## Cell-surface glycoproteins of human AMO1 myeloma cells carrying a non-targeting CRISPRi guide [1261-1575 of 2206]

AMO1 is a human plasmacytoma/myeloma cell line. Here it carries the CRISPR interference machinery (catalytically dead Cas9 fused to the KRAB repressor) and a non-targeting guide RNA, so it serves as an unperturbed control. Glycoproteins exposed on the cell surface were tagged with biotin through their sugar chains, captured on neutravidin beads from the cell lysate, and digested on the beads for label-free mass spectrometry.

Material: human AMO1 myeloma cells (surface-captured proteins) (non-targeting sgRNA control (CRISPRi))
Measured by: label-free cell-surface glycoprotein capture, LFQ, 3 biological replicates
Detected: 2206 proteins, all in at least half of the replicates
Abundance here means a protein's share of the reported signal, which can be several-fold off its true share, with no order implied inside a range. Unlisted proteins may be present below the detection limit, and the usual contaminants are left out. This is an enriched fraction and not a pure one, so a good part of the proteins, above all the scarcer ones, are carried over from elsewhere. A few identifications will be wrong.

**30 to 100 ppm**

| gene | name |
| --- | --- |
| AAAS | Aladin |
| AARSD1 | Alanyl-tRNA editing protein Aarsd1 |
| ABHD12 | Lysophosphatidylserine lipase ABHD12 |
| ACADSB | Short/branched chain specific acyl-CoA dehydrogenase, mitochondrial |
| ACBD3 | Golgi resident protein GCP60 |
| ACIN1 | Apoptotic chromatin condensation inducer in the nucleus |
| ADCY3 | Adenylate cyclase type 3 |
| AKR1A1 | Aldo-keto reductase family 1 member A1 |
| ALG1 | Chitobiosyldiphosphodolichol beta-mannosyltransferase |
| ALG2 | Alpha-1,3/1,6-mannosyltransferase ALG2 |
| ANXA4 | Annexin A4 |
| AP1B1 | AP-1 complex subunit beta-1 |
| AP2S1 | AP-2 complex subunit sigma |
| ARID1A | AT-rich interactive domain-containing protein 1A |
| ARL1 | ADP-ribosylation factor-like protein 1 |
| ATAD1 | Outer mitochondrial transmembrane helix translocase |
| ATP13A3 | Polyamine-transporting ATPase 13A3 |
| ATP5F1D | ATP synthase F(1) complex subunit delta, mitochondrial |
| ATP6V0D1 | V-type proton ATPase subunit d 1 |
| ATP8B2 | Phospholipid-transporting ATPase ID |
| ATRN | Attractin |
| BCAP31 | B-cell receptor-associated protein 31 |
| BCS1L | Mitochondrial chaperone BCS1 |
| BLVRA | Biliverdin reductase A |
| BLVRB | Flavin reductase (NADPH) |
| BMPR2 | Bone morphogenetic protein receptor type-2 |
| BOLA2 | BolA-like protein 2 |
| BOP1 | Ribosome biogenesis protein BOP1 |
| BYSL | Bystin |
| BZW2 | eIF5-mimic protein 1 |
| CAB39 | Calcium-binding protein 39 |
| CAPRIN1 | Caprin-1 |
| CAPZA1 | F-actin-capping protein subunit alpha-1 |
| CARM1 | Histone-arginine methyltransferase CARM1 |
| CBX5 | Chromobox protein homolog 5 |
| CDC37 | Hsp90 co-chaperone Cdc37 |
| CDK5RAP3 | CDK5 regulatory subunit-associated protein 3 |
| CDK9 | Cyclin-dependent kinase 9 |
| CDS2 | Phosphatidate cytidylyltransferase 2 |
| CHAMP1 | Chromosome alignment-maintaining phosphoprotein 1 |
| CHCHD3 | MICOS complex subunit MIC19 |
| CMAS | N-acylneuraminate cytidylyltransferase |
| CMPK1 | UMP-CMP kinase |
| COPS7B | COP9 signalosome complex subunit 7b |
| COX4I1 | Cytochrome c oxidase subunit 4 isoform 1, mitochondrial |
| CSDE1 | Cold shock domain-containing protein E1 |
| CSNK2A2 | Casein kinase II subunit alpha' |
| CSNK2B | Casein kinase II subunit beta |
| CUL1 | Cullin-1 |
| CYFIP2 | Cytoplasmic FMR1-interacting protein 2 |
| CYP51A1 | Lanosterol 14-alpha demethylase |
| DBN1 | Drebrin |
| DCBLD1 | Discoidin, CUB and LCCL domain-containing protein 1 |
| DCPS | m7GpppX diphosphatase |
| DCXR | L-xylulose reductase |
| DDR2 | Discoidin domain-containing receptor 2 |
| DDX10 | Probable ATP-dependent RNA helicase DDX10 |
| DDX41 | Probable ATP-dependent RNA helicase DDX41 |
| DDX52 | Probable ATP-dependent RNA helicase DDX52 |
| DECR1 | 2,4-dienoyl-CoA reductase [(3E)-enoyl-CoA-producing], mitochondrial |
| DHRS7 | Dehydrogenase/reductase SDR family member 7 |
| DIMT1 | Dimethyladenosine transferase |
| DLG1 | Disks large homolog 1 |
| DNAJA1 | DnaJ homolog subfamily A member 1 |
| DPM1 | Dolichol-phosphate mannosyltransferase subunit 1 |
| DPP3 | Dipeptidyl peptidase 3 |
| DPP7 | Dipeptidyl peptidase 2 |
| DPY19L1 | Protein C-mannosyl-transferase DPY19L1 |
| DRG2 | Developmentally-regulated GTP-binding protein 2 |
| DYNLL1/DYNLL2 | Dynein light chain 1, cytoplasmic |
| ECI1 | Enoyl-CoA delta isomerase 1, mitochondrial |
| EDC4 | Enhancer of mRNA-decapping protein 4 |
| EEF1E1 | Eukaryotic translation elongation factor 1 epsilon-1 |
| EEFSEC | Selenocysteine-specific elongation factor |
| EIF2AK2 | Interferon-induced, double-stranded RNA-activated protein kinase |
| EIF2B4 | Translation initiation factor eIF2B subunit delta |
| EIF3K | Eukaryotic translation initiation factor 3 subunit K |
| EIF4G2 | Eukaryotic translation initiation factor 4 gamma 2 |
| ELMO1 | Engulfment and cell motility protein 1 |
| EMC3 | ER membrane protein complex subunit 3 |
| EMC8 | ER membrane protein complex subunit 8 |
| EMG1 | Ribosomal RNA small subunit methyltransferase NEP1 |
| EPHB2 | Ephrin type-B receptor 2 |
| ERN1 | Serine/threonine-protein kinase/endoribonuclease IRE1 |
| EXOSC10 | Exosome complex component 10 |
| FAM98A | Protein FAM98A |
| FAR1 | Fatty acyl-CoA reductase 1 |
| FKBP5 | Peptidyl-prolyl cis-trans isomerase FKBP5 |
| FKBP8 | Peptidyl-prolyl cis-trans isomerase FKBP8 |
| FN1 | Fibronectin |
| G3BP1 | Ras GTPase-activating protein-binding protein 1 |
| GALK1 | Galactokinase |
| GALNT1 | Polypeptide N-acetylgalactosaminyltransferase 1 |
| GALNT6 | Polypeptide N-acetylgalactosaminyltransferase 6 |
| GATAD2B | Transcriptional repressor p66-beta |
| GATD3 | Glutamine amidotransferase-like class 1 domain-containing protein 3, mitochondrial |
| GET3 | ATPase GET3 |
| GFM2 | Ribosome-releasing factor 2, mitochondrial |
| GK/GK3 | Glycerol kinase |
| GLOD4 | Glyoxalase domain-containing protein 4 |
| GNB2/GNB4 | Guanine nucleotide-binding protein G(I)/G(S)/G(T) subunit beta-2 |
| GNG7 | Guanine nucleotide-binding protein G(I)/G(S)/G(O) subunit gamma-7 |
| GNS | N-acetylglucosamine-6-sulfatase |
| GPAA1 | GPI-anchor transamidase component GPAA1 |
| GPS1 | COP9 signalosome complex subunit 1 |
| GRSF1 | G-rich sequence factor 1 |
| GRWD1 | Glutamate-rich WD repeat-containing protein 1 |
| HAT1 | Histone acetyltransferase type B catalytic subunit |
| HAX1 | HCLS1-associated protein X-1 |
| HEATR1 | HEAT repeat-containing protein 1 |
| HSD17B7 | 3-keto-steroid reductase/17-beta-hydroxysteroid dehydrogenase 7 |
| HSPA14 | Heat shock 70 kDa protein 14 |
| IARS2 | Isoleucine--tRNA ligase, mitochondrial |
| IGF2BP3 | Insulin-like growth factor 2 mRNA-binding protein 3 |
| IKZF3 | Zinc finger protein Aiolos |
| INTS3 | Integrator complex subunit 3 |
| ISOC2 | Isochorismatase domain-containing protein 2 |
| ITPA | Inosine triphosphate pyrophosphatase |
| JAK1 | Tyrosine-protein kinase JAK1 |
| JUP | Junction plakoglobin |
| KDELR1 | ER lumen protein-retaining receptor 1 |
| KPNA1 | Importin subunit alpha-5 |
| LACTB | Serine beta-lactamase-like protein LACTB, mitochondrial |
| LETM1 | Mitochondrial proton/calcium exchanger protein |
| LPCAT1 | Lysophosphatidylcholine acyltransferase 1 |
| LPXN | Leupaxin |
| LSS | Lanosterol synthase |
| LYAR | Cell growth-regulating nucleolar protein |
| MAN2B1 | Lysosomal alpha-mannosidase |
| METTL1 | tRNA (guanine-N(7)-)-methyltransferase |
| MGAT1 | Alpha-1,3-mannosyl-glycoprotein 2-beta-N-acetylglucosaminyltransferase |
| MGST3 | Glutathione S-transferase 3, mitochondrial |
| MMUT | Methylmalonyl-CoA mutase, mitochondrial |
| MPC2 | Mitochondrial pyruvate carrier 2 |
| MRPL1 | Large ribosomal subunit protein uL1m |
| MRPL19 | Large ribosomal subunit protein bL19m |
| MRPL3 | Large ribosomal subunit protein uL3m |
| MRPS17 | Small ribosomal subunit protein uS17m |
| MRPS24 | Small ribosomal subunit protein uS3m |
| MRPS5 | Small ribosomal subunit protein uS5m |
| MRPS9 | Small ribosomal subunit protein uS9m |
| MT-ND1 | NADH-ubiquinone oxidoreductase chain 1 |
| MTA1 | Metastasis-associated protein MTA1 |
| MTFP1 | Mitochondrial fission process protein 1 |
| MTREX | Exosome RNA helicase MTR4 |
| MTX1 | Metaxin-1 |
| NASP | Nuclear autoantigenic sperm protein |
| NCEH1 | Neutral cholesterol ester hydrolase 1 |
| NDUFA10 | NADH dehydrogenase [ubiquinone] 1 alpha subcomplex subunit 10, mitochondrial |
| NDUFA6 | NADH dehydrogenase [ubiquinone] 1 alpha subcomplex subunit 6 |
| NDUFB10 | NADH dehydrogenase [ubiquinone] 1 beta subcomplex subunit 10 |
| NDUFS7 | NADH dehydrogenase [ubiquinone] iron-sulfur protein 7, mitochondrial |
| NEMF | Ribosome quality control complex subunit NEMF |
| NFKB1 | Nuclear factor NF-kappa-B p105 subunit |
| NFS1 | Cysteine desulfurase |
| NHP2 | H/ACA ribonucleoprotein complex subunit 2 |
| NKRF | NF-kappa-B-repressing factor |
| NMT1 | Glycylpeptide N-tetradecanoyltransferase 1 |
| NOB1 | RNA-binding protein NOB1 |
| NOL11 | Nucleolar protein 11 |
| NRP2 | Neuropilin-2 |
| NSUN5 | 28S rRNA (cytosine-C(5))-methyltransferase |
| OGT | UDP-N-acetylglucosamine--peptide N-acetylglucosaminyltransferase 110 kDa subunit |
| ORAI1 | Calcium release-activated calcium channel protein 1 |
| OXA1L | Mitochondrial inner membrane protein OXA1L |
| P2RX1 | P2X purinoceptor 1 |
| PAF1 | RNA polymerase II-associated factor 1 homolog |
| PARN | Poly(A)-specific ribonuclease PARN |
| PCYOX1L | Prenylcysteine oxidase 1-like |
| PDCD6 | Programmed cell death protein 6 |
| PDHX | Pyruvate dehydrogenase protein X component, mitochondrial |
| PDK1 | [Pyruvate dehydrogenase (acetyl-transferring)] kinase isozyme 1, mitochondrial |
| PEX11B | Peroxisomal membrane protein 11B |
| PGM1 | Phosphoglucomutase-1 |
| PGRMC2 | Membrane-associated progesterone receptor component 2 |
| PHF6 | PHD finger protein 6 |
| PICALM | Phosphatidylinositol-binding clathrin assembly protein |
| PIGU | GPI-anchor transamidase component PIGU |
| PITRM1 | Presequence protease, mitochondrial |
| PLCG2 | 1-phosphatidylinositol 4,5-bisphosphate phosphodiesterase gamma-2 |
| POFUT1 | GDP-fucose protein O-fucosyltransferase 1 |
| POGZ | Pogo transposable element with ZNF domain |
| POLR2A | DNA-directed RNA polymerase II subunit RPB1 |
| POLR2E | DNA-directed RNA polymerases I, II, and III subunit RPABC1 |
| POR | NADPH--cytochrome P450 reductase |
| PPIH | Peptidyl-prolyl cis-trans isomerase H |
| PPM1G | Protein phosphatase 1G |
| PPP2R2A | Serine/threonine-protein phosphatase 2A 55 kDa regulatory subunit B alpha isoform |
| PREB | Guanine nucleotide-exchange factor SEC12 |
| PRKAR1A | cAMP-dependent protein kinase type I-alpha regulatory subunit |
| PRP4K | Serine/threonine-protein kinase PRP4 homolog |
| PRPF3 | U4/U6 small nuclear ribonucleoprotein Prp3 |
| PSIP1 | PC4 and SFRS1-interacting protein |
| PSMA4 | Proteasome subunit alpha type-4 |
| PTCD3 | Small ribosomal subunit protein mS39 |
| PTPN11 | Tyrosine-protein phosphatase non-receptor type 11 |
| RAB18 | Ras-related protein Rab-18 |
| RAB5B | Ras-related protein Rab-5B |
| RANBP1 | Ran-specific GTPase-activating protein |
| RASA3 | Ras GTPase-activating protein 3 |
| RBM22 | Pre-mRNA-splicing factor RBM22 |
| RBM28 | RNA-binding protein 28 |
| RDH13 | Retinol dehydrogenase 13 |
| RDX | Radixin |
| RFC3 | Replication factor C subunit 3 |
| RFC5 | Replication factor C subunit 5 |
| RHOA/RHOC | Transforming protein RhoA |
| RHOG | Rho-related GTP-binding protein RhoG |
| ROCK1 | Rho-associated protein kinase 1 |
| RPL7L1 | Ribosomal protein uL30-like |
| RPP30 | Ribonuclease P protein subunit p30 |
| RPRD1B | Regulation of nuclear pre-mRNA domain-containing protein 1B |
| RPS17 | Small ribosomal subunit protein eS17 |
| RPS6KA1 | Ribosomal protein S6 kinase alpha-1 |
| RRP12 | RRP12-like protein |
| RRP9 | U3 small nucleolar RNA-interacting protein 2 |
| RTF1 | RNA polymerase-associated protein RTF1 homolog |
| RTN4 | Reticulon-4 |
| RTRAF | RNA transcription, translation and transport factor protein |
| S100A4 | Protein S100-A4 |
| S1PR2 | Sphingosine 1-phosphate receptor 2 |
| SAMD9 | Sterile alpha motif domain-containing protein 9 |
| SAMHD1 | Deoxynucleoside triphosphate triphosphohydrolase SAMHD1 |
| SAP18 | Histone deacetylase complex subunit SAP18 |
| SARNP | SAP domain-containing ribonucleoprotein |
| SDCBP | Syntenin-1 |
| SEC13 | Protein SEC13 homolog |
| SEC16A | Protein transport protein Sec16A |
| SET/SETSIP | Protein SET |
| SF1 | Splicing factor 1 |
| SF3B6 | Splicing factor 3B subunit 6 |
| SIN3A | Paired amphipathic helix protein Sin3a |
| SKIC3 | Superkiller complex protein 3 |
| SLC12A7 | Solute carrier family 12 member 7 |
| SLC1A3 | Excitatory amino acid transporter 1 |
| SLC26A2 | Sulfate transporter |
| SLC29A2 | Equilibrative nucleoside transporter 2 |
| SMARCC2 | SWI/SNF complex subunit SMARCC2 |
| SMARCD2 | SWI/SNF-related matrix-associated actin-dependent regulator of chromatin subfamily D member 2 |
| SNAP23 | Synaptosomal-associated protein 23 |
| SNRPE | Small nuclear ribonucleoprotein E |
| SNX18 | Sorting nexin-18 |
| SNX2 | Sorting nexin-2 |
| SPAG9 | C-Jun-amino-terminal kinase-interacting protein 4 |
| SQSTM1 | Sequestosome-1 |
| SRSF1 | Serine/arginine-rich splicing factor 1 |
| ST13P4/ST13/ST13P5 | Putative protein FAM10A4 |
| ST3GAL1 | CMP-N-acetylneuraminate-beta-galactosamide-alpha-2,3-sialyltransferase 1 |
| STAG2 | Cohesin subunit SA-2 |
| STK10 | Serine/threonine-protein kinase 10 |
| STS | Steryl-sulfatase |
| STXBP3 | Syntaxin-binding protein 3 |
| SUGP2 | SURP and G-patch domain-containing protein 2 |
| SULT1A4/SULT1A3 | Sulfotransferase 1A4 |
| SUMF2 | Inactive C-alpha-formylglycine-generating enzyme 2 |
| SUMO2/SUMO4/SUMO3 | Small ubiquitin-related modifier 2 |
| SYVN1 | E3 ubiquitin-protein ligase synoviolin |
| TACO1 | Translational activator of cytochrome c oxidase 1 |
| TCERG1 | Transcription elongation regulator 1 |
| TFAM | Transcription factor A, mitochondrial |
| THOC1 | THO complex subunit 1 |
| THYN1 | Thymocyte nuclear protein 1 |
| TIPRL | TIP41-like protein |
| TMCO1 | Calcium load-activated calcium channel |
| TMED4 | Transmembrane emp24 domain-containing protein 4 |
| TMED5 | Transmembrane emp24 domain-containing protein 5 |
| TMEM126A | Transmembrane protein 126A |
| TMEM214 | Transmembrane protein 214 |
| TMEM70 | Transmembrane protein 70, mitochondrial |
| TNFRSF10B | Tumor necrosis factor receptor superfamily member 10B |
| TNFRSF8 | Tumor necrosis factor receptor superfamily member 8 |
| TNFSF9 | Tumor necrosis factor ligand superfamily member 9 |
| TOR1A | Torsin-1A |
| TOR1AIP1 | Torsin-1A-interacting protein 1 |
| TPP1 | Tripeptidyl-peptidase 1 |
| TRA2B | Transformer-2 protein homolog beta |
| TSR1 | Pre-rRNA-processing protein TSR1 homolog |
| TUBB1 | Tubulin beta-1 chain |
| TUBB8 | Tubulin beta-8 chain |
| UAP1L1 | UDP-N-acetylhexosamine pyrophosphorylase-like protein 1 |
| UBE2M | NEDD8-conjugating enzyme Ubc12 |
| UBE2N/UBE2NL | Ubiquitin-conjugating enzyme E2 N |
| UBTF | Nucleolar transcription factor 1 |
| UFM1 | Ubiquitin-fold modifier 1 |
| UMPS | Uridine 5'-monophosphate synthase |
| UNC45A | Protein unc-45 homolog A |
| UTP18 | U3 small nucleolar RNA-associated protein 18 homolog |
| VPS26A | Vacuolar protein sorting-associated protein 26A |
| VPS36 | Vacuolar protein-sorting-associated protein 36 |
| WDR18 | WD repeat-containing protein 18 |
| WDR36 | WD repeat-containing protein 36 |
| WDR75 | WD repeat-containing protein 75 |
| XPNPEP1 | Xaa-Pro aminopeptidase 1 |
| XRCC1 | DNA repair protein XRCC1 |
| YARS2 | Tyrosine--tRNA ligase, mitochondrial |
| YTHDF3 | YTH domain-containing family protein 3 |
| ZC3H11A | Zinc finger CCCH domain-containing protein 11A |

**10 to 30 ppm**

| symbol | protein |
| --- | --- |
| APOOL | MICOS complex subunit MIC27 |
| ARFGAP2 | ADP-ribosylation factor GTPase-activating protein 2 |
| ATXN10 | Ataxin-10 |
| BDH1 | D-beta-hydroxybutyrate dehydrogenase, mitochondrial |
| CAPZA2 | F-actin-capping protein subunit alpha-2 |
| DYNC1LI1 | Cytoplasmic dynein 1 light intermediate chain 1 |
| EIF2B2 | Translation initiation factor eIF2B subunit beta |
| MBOAT7 | Membrane-bound acylglycerophosphatidylinositol O-acyltransferase MBOAT7 |
| MRPS11 | Small ribosomal subunit protein uS11m |
| MRPS18B | Small ribosomal subunit protein mS40 |
| NANS | N-acetylneuraminate-9-phosphate synthase |
| PPP1CB | Serine/threonine-protein phosphatase PP1-beta catalytic subunit |
| PRKRA | Interferon-inducible double-stranded RNA-dependent protein kinase activator A |
| S1PR1 | Sphingosine 1-phosphate receptor 1 |
| STAT2 | Signal transducer and activator of transcription 2 |
| VPS4A | Vacuolar protein sorting-associated protein 4A |
| ZFR | Zinc finger RNA-binding protein |
| ZNF622 | Cytoplasmic 60S subunit biogenesis factor ZNF622 |